**Effect of on-bead RNase treatment on proteins co-immunoprecipitated with IGF2BP3 in human HCT116 cells**

Endogenous IGF2BP3, an RNA-binding protein, was immunoprecipitated from HCT116 colorectal carcinoma cells treated with DMSO vehicle. Half of the pull-downs were washed with RNase I and RNase T1 on the beads, and the other half without. Proteins that drop with RNase are linked to IGF2BP3 through RNA.

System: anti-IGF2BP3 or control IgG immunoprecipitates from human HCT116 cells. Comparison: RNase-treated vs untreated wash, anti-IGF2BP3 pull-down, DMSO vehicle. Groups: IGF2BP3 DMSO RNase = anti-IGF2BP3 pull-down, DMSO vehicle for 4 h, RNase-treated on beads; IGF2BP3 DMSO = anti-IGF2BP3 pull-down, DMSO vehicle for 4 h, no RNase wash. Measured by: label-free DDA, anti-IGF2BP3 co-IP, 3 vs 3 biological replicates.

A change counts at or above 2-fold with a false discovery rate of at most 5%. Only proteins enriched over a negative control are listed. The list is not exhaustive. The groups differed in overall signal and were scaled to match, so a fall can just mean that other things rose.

Of 2976 proteins tested, 57 were higher and 268 lower in “IGF2BP3 DMSO RNase” than in “IGF2BP3 DMSO”.

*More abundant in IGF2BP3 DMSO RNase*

| gene | factor |
| --- | --- |
| NMNAT1 | 4x |
| UTP6 | 3.4x |
| RPF1 | 2.9x |
| MAK16 | 2.7x |
| CIR1 | 2.6x |
| RPL13A | 2.6x |
| ZNF770 | 2.6x |
| RPL19 | 2.6x |
| WDR46 | 2.5x |
| UTP15 | 2.4x |
| GON4L | 2.4x |
| ERCC4 | 2.4x |
| UTP4 | 2.4x |
| DDX27 | 2.3x |
| RPS8 | 2.3x |
| DDX54 | 2.3x |
| NSA2 | 2.3x |
| RPL7 | 2.3x |
| BOP1 | 2.3x |
| NVL | 2.2x |
| TEX10 | 2.2x |
| RPL18 | 2.2x |
| ENTR1 | 2.2x |
| CEBPZ | 2.2x |
| LAS1L | 2.2x |
| PELP1 | 2.2x |
| NPM3 | 2.2x |
| SPICE1 | 2.2x |
| CDK5RAP2 | 2.1x |
| SREBF1 | 2.1x |
| GTPBP4 | 2.1x |
| RPL10 | 2.1x |
| NOP56 | 2.1x |
| RPL35A | 2.1x |
| PCNT | 2.1x |
| GLE1 | 2.1x |
| RPL4 | 2.1x |
| DHX33 | 2.1x |
| GEMIN8 | 2.1x |
| DOT1L | 2.1x |
| ARGLU1 | 2.1x |
| BDP1 | 2.1x |
| MCM3AP | 2.1x |
| SLX4 | 2.1x |
| MMP9 | 2.1x |
| NPAT | 2.1x |
| C2CD3 | 2.1x |
| F13A1 | 2x |
| SLX1A | 2x |
| PNISR | 2x |
| RP9 | 2x |
| ICE1 | 2x |
| NOC2L | 2x |
| TIGD5 | 2x |
| RIOX2 | 2x |
| ZFAT | 2x |
| WDR75 | 2x |

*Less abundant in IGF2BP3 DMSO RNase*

| symbol | factor |
| --- | --- |
| NCL | 27x |
| RPS12 | 25x |
| HNRNPA1 | 21x |
| HNRNPA3 | 21x |
| PABPN1 | 20x |
| HNRNPA0 | 20x |
| ALYREF | 19x |
| ELAVL1 | 19x |
| HNRNPL | 18x |
| RPS28 | 18x |
| ZCCHC3 | 17x |
| HNRNPAB | 17x |
| ILF3 | 16x |
| SYNCRIP | 16x |
| HNRNPR | 16x |
| ILF2 | 15x |
| PABPC4 | 14x |
| NCBP2 | 14x |
| LARP1 | 13x |
| PABPC1 | 12x |
| SRP9 | 12x |
| RPSA | 11x |
| ZNF787 | 11x |
| DDX39B | 11x |
| HNRNPU | 11x |
| RPS21 | 11x |
| G3BP2 | 9.9x |
| SARNP | 9.8x |
| G3BP1 | 9.6x |
| LSM7 | 9.6x |
| HNRNPA2B1 | 9.6x |
| RBM42 | 9.6x |
| LSM2 | 9.3x |
| NCBP1 | 9.2x |
| RPS7 | 8.8x |
| RPS27A | 8.8x |
| TRA2B | 8.3x |
| SRP14 | 8.3x |
| CHLSN | 8.1x |
| YBX3 | 7.9x |
| MDK | 7.6x |
| LSM3 | 7.4x |
| CCDC9 | 7.2x |
| LSM6 | 7.1x |
| ZC3H8 | 6.9x |
| RO60 | 6.9x |
| RPS5 | 6.8x |
| UPF1 | 6.8x |
| SNRPC | 6.6x |
| RPS20 | 6.4x |
| SART3 | 6.4x |
| GTPBP10 | 6.3x |
| LSM4 | 6.2x |
| PTBP1 | 6.1x |
| SRRT | 5.7x |
| RBMX | 5.7x |
| RPS3 | 5.6x |
| EIF2S2 | 5.6x |
| PHF6 | 5.4x |
| LARP4 | 5.3x |
| CMSS1 | 5.3x |
| HNRNPUL1 | 5.3x |
| PARP1 | 5.2x |
| SKIC2 | 5x |
| CELF1 | 4.9x |
| SNRPA | 4.9x |
| RPS10 | 4.9x |
| KIF1C | 4.8x |
| SRSF1 | 4.8x |
| LSM14A | 4.8x |
| YBX1 | 4.8x |
| WBP11 | 4.8x |
| CAPRIN1 | 4.7x |
| ZCCHC9 | 4.5x |
| RPL10A | 4.5x |
| RPL22 | 4.4x |
| HNRNPUL2 | 4.3x |
| RBMS2 | 4.3x |
| HNRNPK | 4.3x |
| PCBP2 | 4.2x |
| MED20 | 4.2x |
| RPS19 | 4.1x |
| RC3H1 | 4.1x |
| LSM14B | 4.1x |
| HNRNPC | 4x |
| CD2BP2 | 4x |
| CNBP | 4x |
| SERBP1 | 4x |
| CBLL1 | 4x |
| DHX36 | 4x |
| TIMM8B | 3.9x |
| TARDBP | 3.9x |
| MRPS28 | 3.9x |
| ZNF385A | 3.9x |
| PDIA6 | 3.8x |
| LSM12 | 3.8x |
| MCRIP1 | 3.8x |
| ACOT9 | 3.7x |
| PPIH | 3.7x |
| ZNF593 | 3.6x |
| EIF2S3 | 3.5x |
| MRM3 | 3.5x |
| ATXN2L | 3.5x |
| SNRPA1 | 3.5x |
| WTAP | 3.5x |
| DDX47 | 3.5x |
| RBM34 | 3.4x |
| RPP38 | 3.4x |
| C8orf33 | 3.4x |
| EIF5 | 3.4x |
| LARP4B | 3.3x |
| PRKRIP1 | 3.3x |
| C9orf78 | 3.2x |
| TRMT1L | 3.2x |
| DHX9 | 3.2x |
| MRTO4 | 3.2x |
| WBP4 | 3.2x |
| MRPS23 | 3.2x |
| TIMM13 | 3.2x |
| EIF4E | 3.2x |
| SNRPB2 | 3.2x |
| ZC3H14 | 3.2x |
| MSI2 | 3.2x |
| TRMT2A | 3.2x |
| FAM120A | 3.1x |
| COBLL1 | 3.1x |
| CUSTOS | 3.1x |
| MAZ | 3.1x |
| AGO2 | 3.1x |
| POLR1G | 3x |
| DDX42 | 3x |
| MTERF3 | 3x |
| AGO1 | 3x |
| RBPJ | 3x |
| SDF2L1 | 2.9x |
| MBNL1 | 2.9x |
| MED29 | 2.9x |
| BCL9L | 2.9x |
| BCL9 | 2.9x |
| TMA16 | 2.8x |
| MAGOH | 2.8x |
| CWC15 | 2.8x |
| C19orf53 | 2.8x |
| CACYBP | 2.8x |
| SDF2 | 2.8x |
| IGFBP2 | 2.8x |
| RPS29 | 2.8x |
| SF3B5 | 2.8x |
| SF3B4 | 2.8x |
| RPLP2 | 2.8x |
| MYBBP1A | 2.8x |
| PHF5A | 2.7x |
| RBM22 | 2.7x |
| RPS15A | 2.7x |
| LLPH | 2.7x |
| MED27 | 2.7x |
| DEK | 2.7x |
| TERF2IP | 2.7x |
| RSU1 | 2.7x |
| EIF4E2 | 2.7x |
| EIF5B | 2.7x |
| PYGO2 | 2.7x |
| REXO4 | 2.7x |
| RBM10 | 2.7x |
| SNRPB | 2.7x |
| RPL12 | 2.7x |
| SNRPD3 | 2.6x |
| CNOT7 | 2.6x |
| QKI | 2.6x |
| RALY | 2.6x |
| TARBP2 | 2.6x |
| STRAP | 2.6x |
| CSTF2T | 2.6x |
| FAU | 2.6x |
| TDRD3 | 2.6x |
| GRWD1 | 2.6x |
| PUM2 | 2.5x |
| PDLIM5 | 2.5x |
| DRG1 | 2.5x |
| ZFR | 2.5x |
| SLAIN2 | 2.5x |
| RPUSD4 | 2.5x |
| NUDC | 2.5x |
| STAU1 | 2.5x |
| EIF4A3 | 2.5x |
| ATXN2 | 2.5x |
| ZGPAT | 2.4x |
| SNRPD1 | 2.4x |
| SNRPF | 2.4x |
| SNRNP40 | 2.4x |
| CDK7 | 2.4x |
| UTP23 | 2.4x |
| UBAP2L | 2.4x |
| POLR3G | 2.4x |
| NHP2 | 2.4x |
| SF3A2 | 2.4x |
| RBM15 | 2.4x |
| NUMB | 2.4x |
| SKIC8 | 2.4x |
| ERH | 2.4x |
| CCDC12 | 2.4x |
| SNRPE | 2.4x |
| RPS14 | 2.4x |
| PCLAF | 2.4x |
| UBE2A | 2.4x |
| LYAR | 2.4x |
| SRSF6 | 2.4x |
| SLC4A1AP | 2.3x |
| SNRPD2 | 2.3x |
| MORF4L2 | 2.3x |
| SAFB | 2.3x |
| SRSF7 | 2.3x |
| SAP30L | 2.3x |
| HNRNPH2 | 2.3x |
| NFYC | 2.3x |
| NHSL3 | 2.3x |
| EMG1 | 2.3x |
| GRSF1 | 2.3x |
| PRP4K | 2.3x |
| EXOSC1 | 2.2x |
| DHX29 | 2.2x |
| RPS3A | 2.2x |
| SDE2 | 2.2x |
| EXOSC8 | 2.2x |
| VIRMA | 2.2x |
| H1-10 | 2.2x |
| PYM1 | 2.2x |
| C11orf98 | 2.2x |
| POLR2M | 2.2x |
| CETN2 | 2.2x |
| CGGBP1 | 2.2x |
| BUD13 | 2.2x |
| TUT7 | 2.2x |
| RBM4 | 2.2x |
| POLR2L | 2.1x |
| UBA52 | 2.1x |
| TBP | 2.1x |
| WDR70 | 2.1x |
| NOL7 | 2.1x |
| MAGEB2 | 2.1x |
| C1D | 2.1x |
| MATR3 | 2.1x |
| FOXK2 | 2.1x |
| CSTF2 | 2.1x |
| SHB | 2.1x |
| R3HDM1 | 2.1x |
| GSK3B | 2.1x |
| GAR1 | 2.1x |
| PUM1 | 2.1x |
| MYL6B | 2.1x |
| FCHSD2 | 2.1x |
| MPHOSPH6 | 2.1x |
| CCDC86 | 2.1x |
| UBAP2 | 2.1x |
| EXOSC7 | 2.1x |
| THRAP3 | 2.1x |
| POLR2K | 2.1x |
| RPS25 | 2.1x |
| DYNLL2 | 2x |
| INO80C | 2x |
| THOC3 | 2x |
| ZNF768 | 2x |
| BUD31 | 2x |
| SPOUT1 | 2x |
| CNOT9 | 2x |
| NABP2 | 2x |
| USP10 | 2x |
| SMU1 | 2x |

The proteins lost on RNase treatment are mostly mRNA-binding proteins, such as hnRNPs, poly(A)-binding proteins, ELAVL1, ILF2/ILF3 and G3BP1/2, together with several ribosomal proteins. The proteins that rise are largely nucleolar ribosome-biogenesis factors such as UTP4, UTP15, BOP1 and WDR46. Because so many RNA-bridged proteins are lost, part of this apparent rise may be relative rather than a true gain in binding.